# Homo sapiens POM121C Nuclear envelope pore membrane protein POM 121C (entries 1 to 171 of 342)

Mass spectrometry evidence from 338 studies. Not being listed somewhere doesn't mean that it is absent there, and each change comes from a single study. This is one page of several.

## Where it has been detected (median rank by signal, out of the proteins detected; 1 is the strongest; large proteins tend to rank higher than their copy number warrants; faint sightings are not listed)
iPSC-derived dopaminergic neurons: rank 530 of 8800 (1 study)
diffuse intrinsic pontine glioma cells: rank 810 of 3300 (1 study)
MFM223 and MDA-MB-231 cells: rank 1200 of 6900 (1 study)
myotubes: rank 1400 of 4800 (1 study)
RC-K8 cells: rank 1800 of 7800 (1 study)
A375R cells: rank 1600 of 5600 (1 study)
TIG-3 cells: rank 1800 of 6700 (1 study)
MD55A3 cells: rank 2000 of 7700 (1 study)
BeWo b30 cells: rank 1400 of 3400 (1 study)
22Rv1 cells: rank 1900 of 5400 (2 studies, 1300 to 2500)
MOLT-4 cells: rank 1900 of 5000 (1 study)
AGS cells: rank 1900 of 5300 (3 studies, 1900 to 3700)
HEK293T cells (Homo sapiens with Severe acute respiratory syndrome coronavirus 2): rank 1900 of 5200 (1 study)
SNU-C5 cells (Homo sapiens with Escherichia coli): rank 2600 of 9100 (1 study)
SK-BR-3 cells: rank 2100 of 5700 (2 studies, 2000 to 2300)
glioma stem cells: rank 2400 of 7000 (1 study)
CD8+ CAR-T cells: rank 2300 of 6400 (1 study)
fibroblasts: rank 2600 of 7600 (1 study)
skeletal muscle: rank 2100 of 5100 (1 study)
OV231 cells: rank 2500 of 7200 (1 study)
SCC13 cells: rank 2000 of 4400 (1 study)
SNU-C5 cells: rank 2700 of 8000 (1 study)
N/TERT-1 keratinocytes: rank 2600 of 6900 (1 study)
head and neck squamous cell carcinoma tumor: rank 3100 of 9200 (1 study)
Merkel cell carcinoma xenograft tumor (Homo sapiens with Mus musculus): rank 3300 of 11000 (1 study)
bladder cancer cell lines: rank 2300 of 4900 (1 study)
Flp-In T-REx 293 cells: rank 3000 of 8300 (1 study)
PANC-1 cells: rank 2800 of 7200 (4 studies, 2600 to 4300)
CuFi-5 cells: rank 2000 of 3700 (1 study)
MDA-MB-231-LM2 cells: rank 2500 of 5600 (1 study)
NCI-H1568 cells: rank 2900 of 7200 (1 study)
HaCaT cells: rank 3200 of 9000 (2 studies, 3100 to 3300)
PC-3 cells: rank 2900 of 6900 (5 studies, 1600 to 5000)
LX-2 cells: rank 3000 of 7300 (2 studies, 2500 to 3400)
BT-474 cells: rank 3100 of 7700 (2 studies, 2500 to 3700)
pericytes (Homo sapiens with Severe acute respiratory syndrome coronavirus 2): rank 2800 of 6500 (1 study)
cultured cancer cells: rank 3200 of 8300 (1 study)
LNCaP AI cells: rank 2900 of 6700 (1 study)
iPSC-derived cardiomyocytes: rank 3300 of 8600 (2 studies, 3100 to 3500)
pericytes (Homo sapiens with Human immunodeficiency virus 1 with Severe acute respiratory syndrome coronavirus 2): rank 2900 of 6500 (1 study)
pericytes: rank 2900 of 6500 (1 study)
T-REx-293 cells: rank 2600 of 5200 (1 study)
K562 cells: rank 3000 of 6900 (11 studies, middle half 2600 to 3300)
GP2d cells: rank 2900 of 6200 (1 study)
pluripotent stem cells: rank 2800 of 5600 (1 study)
gastric cancer cell lines: rank 3200 of 7500 (1 study)
skin fibroblasts: rank 3000 of 6500 (2 studies, 2500 to 3500)
HFFF2 cells (Homo sapiens with Human betaherpesvirus 5): rank 3100 of 6800 (1 study)
MIA PaCa-2 cells: rank 2800 of 5700 (4 studies, 1300 to 3000)
subcutaneous adipose tissue: rank 2400 of 3900 (1 study)
SH-SY5Y cells: rank 3400 of 8000 (8 studies, middle half 2900 to 4800)
A375 cells: rank 3000 of 6400 (6 studies, 2000 to 5100)
RCC4 cells: rank 3000 of 6300 (1 study)
Ishikawa cells: rank 3100 of 6800 (1 study)
foreskin fibroblasts: rank 2600 of 4800 (1 study)
OE33 cells: rank 2800 of 5500 (1 study)
VCaP cells: rank 3200 of 7100 (1 study)
SW480 and SW620 cells: rank 2300 of 3700 (1 study)
embryonic stem cells: rank 3700 of 9000 (3 studies, 1800 to 6700)
MDA-MB-231 cells: rank 3000 of 6200 (9 studies, middle half 2900 to 3400)
OVCAR-8 cells: rank 3000 of 6000 (1 study)
Hs 578T cells: rank 3000 of 5800 (1 study)
HEK293T cells: rank 3100 of 6300 (23 studies, middle half 1900 to 4200)
HEK293 cells: rank 3300 of 7000 (22 studies, middle half 2700 to 3700)
pancreatic cancer cells: rank 3000 of 5900 (2 studies, 2600 to 3400)
NB1 cells: rank 3600 of 8300 (2 studies, 2900 to 4300)
U937 cells: rank 3100 of 6100 (2 studies, 2400 to 3800)
HCCLM3 cells: rank 3000 of 5800 (1 study)
A549 cells (Homo sapiens with Human adenovirus C serotype 5): rank 3000 of 5600 (1 study)
Panc 10.05 cells: rank 2900 of 5500 (1 study)
HCT116 cells: rank 3200 of 6500 (12 studies, middle half 2800 to 3800)
LP-1 cells: rank 3600 of 8100 (1 study)
RKO cells: rank 3100 of 5900 (3 studies, 2400 to 4000)
MCF7 cells: rank 3500 of 7500 (8 studies, middle half 3200 to 3900)
GAMG cells: rank 3400 of 7000 (2 studies, 3100 to 3600)
CD4+CCR6+ T cells: rank 2900 of 5000 (1 study)
SCaBER cells: rank 3000 of 5400 (1 study)
K029A cells: rank 3200 of 6300 (1 study)
induced pluripotent stem cells: rank 3600 of 7800 (6 studies, 2100 to 4600)
EBC-1 cells: rank 3500 of 7100 (1 study)
CD34+ hematopoietic stem/progenitor cells: rank 3400 of 7000 (1 study)
Jurkat cells: rank 3800 of 8400 (3 studies, 3600 to 4100)
NCI-H660 cells: rank 4000 of 9500 (1 study)
A549 cells (Homo sapiens with Severe acute respiratory syndrome coronavirus 2): rank 2800 of 4500 (1 study)
embryoid bodies: rank 2800 of 4700 (1 study)
monocyte-derived macrophages: rank 3100 of 5500 (2 studies, 2900 to 3300)
MV4-11 cells: rank 3700 of 8100 (2 studies, 3700 to 3800)
T47D cells: rank 3200 of 5900 (3 studies, 2100 to 3600)
BT-20 cells: rank 3700 of 8100 (1 study)
liver sinusoidal endothelial cells: rank 3400 of 6800 (1 study)
CD4+ T cells: rank 3700 of 7700 (2 studies, 2000 to 5400)
naive pluripotent stem cells: rank 2700 of 4300 (1 study)
MCF7 and T47D cells: rank 3600 of 7400 (1 study)
MCF10A cells: rank 3500 of 6800 (4 studies, 2500 to 3900)
Huh7 xenograft tumor (Homo sapiens with Mus musculus): rank 2800 of 4400 (1 study)
HFFF2 cells: rank 3500 of 6700 (1 study)
soleus muscle: rank 3300 of 5800 (1 study)
HAP1 cells: rank 3600 of 7200 (4 studies, 1300 to 4300)
BT-549 cells: rank 3600 of 7000 (1 study)
NALM-6 cells: rank 3900 of 8100 (1 study)
HL-60 cells: rank 3300 of 5900 (1 study)
DLD-1 cells: rank 4100 of 8900 (3 studies, 3700 to 4700)
H460 cells: rank 3500 of 6500 (1 study)
mesenchymal stem cells: rank 3800 of 7500 (1 study)
HepG2 cells: rank 3900 of 8000 (10 studies, middle half 3300 to 4200)
hESC-derived organoids: rank 3700 of 7200 (1 study)
OVCAR-3 cells: rank 4100 of 8700 (2 studies, 3300 to 4900)
breast tumor: rank 3000 of 4600 (1 study)
MEL202 R625G-DEG cells: rank 3900 of 7900 (1 study)
lentoid bodies: rank 4100 of 8700 (1 study)
ovarian tumor: rank 4000 of 8100 (2 studies)
HFF-1 cells: rank 3800 of 7200 (2 studies, 3500 to 4100)
Huh7 cells: rank 3800 of 7500 (6 studies, 2800 to 7200)
SK-MEL-239 cells: rank 3100 of 4700 (1 study)
U-87 MG cells: rank 4000 of 7900 (2 studies, 3400 to 4500)
U2OS cells: rank 4000 of 8100 (4 studies, 2400 to 4700)
A549 cells: rank 3900 of 7400 (12 studies, middle half 3600 to 4400)
AsPC-1 cells: rank 3700 of 6700 (1 study)
HT-29 cells: rank 4300 of 9100 (3 studies, 3800 to 4500)
low-grade serous ovarian carcinoma cell lines: rank 3300 of 5500 (1 study)
HPAC cells: rank 3500 of 6100 (1 study)
trophectoderm-like cells: rank 4200 of 8600 (1 study)
MAST109 cells: rank 4300 of 8700 (1 study)
memory T cells: rank 3400 of 5500 (1 study)
JeKo-1 cells: rank 3400 of 5500 (1 study)
SW620 cells: rank 4000 of 7300 (2 studies, 3900 to 4000)
Mast97 cells: rank 4300 of 8700 (1 study)
SW480 cells: rank 4200 of 8200 (4 studies, 3200 to 4600)
cancer cell lines: rank 4000 of 7300 (1 study)
U251 cells: rank 3800 of 6600 (2 studies, 3600 to 4100)
dermal fibroblasts: rank 3600 of 5900 (1 study)
lymphoma cell lines: rank 4500 of 9100 (1 study)
HUVEC-CS cells: rank 3700 of 5900 (1 study)
THP-1 macrophages: rank 3600 of 5500 (2 studies, 3300 to 3800)
KCNR cells: rank 4500 of 8700 (1 study)
HFF-1 cells (Homo sapiens with Human betaherpesvirus 5): rank 3400 of 5100 (1 study)
esophagus: rank 3700 of 5900 (2 studies, 3300 to 4100)
SW1990 cells: rank 4000 of 7000 (1 study)
Calu-3 cells (Homo sapiens with Severe acute respiratory syndrome coronavirus 2): rank 4200 of 7500 (2 studies, 3900 to 4500)
SEM cells: rank 4400 of 8100 (1 study)
melanoma: rank 4200 of 7300 (1 study)
Caco-2 cells: rank 3600 of 5200 (1 study)
LM3 cells: rank 3600 of 5300 (1 study)
UM-UC-3 cells: rank 3500 of 5200 (1 study)
AC16 cells: rank 4000 of 6500 (2 studies, 3800 to 4100)
kidney tubular epithelial cells: rank 4700 of 9200 (1 study)
SK-N-BE(2) cells: rank 3800 of 6000 (1 study)
synovial fibroblasts: rank 3800 of 6000 (1 study)
ARPE-19 cells: rank 4500 of 8300 (1 study)
LNCaP cells: rank 4100 of 6700 (3 studies, 3400 to 4400)
iPSC-derived astrocytes (Homo sapiens with JC polyomavirus): rank 4400 of 7600 (1 study)
HMy2.C1R cells: rank 4400 of 7700 (1 study)
PSN1 cells: rank 4800 of 8900 (1 study)
naive T cells: rank 3700 of 5400 (1 study)
OV81.2 cells: rank 4300 of 7200 (1 study)
lung tumor: rank 4100 of 6600 (2 studies)
hTERT RPE-1 cells: rank 4300 of 7100 (1 study)
glioblastoma cells: rank 4200 of 6900 (2 studies, 2100 to 6400)
PEO1 cells: rank 4000 of 6300 (1 study)
OPM-2 cells: rank 4600 of 8100 (1 study)
iPSC-derived neurons: rank 4400 of 7400 (2 studies, 4200 to 4600)
MDA-MB-468 cells: rank 4700 of 8200 (2 studies, 2400 to 6900)
prostate cancer cells: rank 4700 of 8400 (2 studies, 4400 to 5100)
pancreas: rank 4100 of 6200 (1 study)
colon cancer cells: rank 4100 of 6100 (1 study)
colon organoids: rank 4500 of 7500 (1 study)
A549-ACE2 cells: rank 3900 of 5700 (1 study)
OCI-AML3 cells: rank 4100 of 6000 (1 study)
hepatic stellate cells: rank 4200 of 6400 (1 study)
NB4 cells: rank 4100 of 6000 (1 study)
induced hepatocytes: rank 4100 of 5900 (1 study)